GOT1 knockout versus wild-type activated mouse CD8+ T cells in serine-replete medium

CD8+ T cells were taken from wild-type mice or from mice with a T cell-specific deletion of GOT1 and activated with anti-CD3 and anti-CD28 for 24 hours in normal medium. GOT1 is the cytosolic aspartate aminotransferase. Through the malate–aspartate shuttle it helps regenerate cytosolic NAD+, which glycolysis and the first step of serine synthesis both need.

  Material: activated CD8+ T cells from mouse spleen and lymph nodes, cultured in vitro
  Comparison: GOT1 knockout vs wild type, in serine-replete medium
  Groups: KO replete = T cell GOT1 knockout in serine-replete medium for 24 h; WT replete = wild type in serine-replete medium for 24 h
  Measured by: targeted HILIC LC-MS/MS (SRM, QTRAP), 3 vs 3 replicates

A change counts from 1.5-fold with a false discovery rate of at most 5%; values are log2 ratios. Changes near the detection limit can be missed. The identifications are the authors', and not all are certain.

Of 141 compounds tested, 12 were higher and 7 lower in “KO replete” than in “WT replete”.

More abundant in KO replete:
molecule,log2_ratio,same_direction_in
"Fructose 1,6-bisphosphate",+3.4,3/3
"Sedoheptulose 1,7-bisphosphate",+2.1,3/3
NADH,+2.0,3/3
Octulose phosphate,+1.8,3/3
Hexose phosphate,+1.3,3/3
Homocysteine,+1.1,3/3
Aspartic acid,+1.1,3/3
AICAR,+1.0,3/3
Ribose phosphate,+0.8,3/3
Thymidine,+0.8,3/3
Lactic acid,+0.7,3/3
2-Aminooctanoic acid,+0.7,3/3

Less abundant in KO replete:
name,log2_ratio,same_direction_in
Phosphoserine,-4.6,3/3
Carbamoyl phosphate,-1.2,3/3
Inosine,-1.0,3/3
CAR 2:0,-0.8,3/3
Serine,-0.8,3/3
myo-Inositol,-0.7,3/3
Tryptophan,-0.6,3/3

Knockout cells hold more NADH, fructose 1,6-bisphosphate, other sugar phosphates and aspartate. Phosphoserine is about 24-fold lower, and serine is also reduced. Together these point to a cytosolic redox block that slows glycolysis below the aldolase step and limits serine synthesis.